## Transmembrane 9 superfamily member (OsJ_28236) in Oryza sativa

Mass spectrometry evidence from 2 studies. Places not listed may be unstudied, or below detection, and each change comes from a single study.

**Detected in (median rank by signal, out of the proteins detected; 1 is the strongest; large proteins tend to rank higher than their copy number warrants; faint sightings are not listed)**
• seed  rank 2700 of 6000 (1 study)
• leaf  rank 4100 of 9100 (2 studies, 1900 to 6300)

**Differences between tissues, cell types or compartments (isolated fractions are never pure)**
• Oryza sativa; seed vs leaf: 1.7x lower (n=3)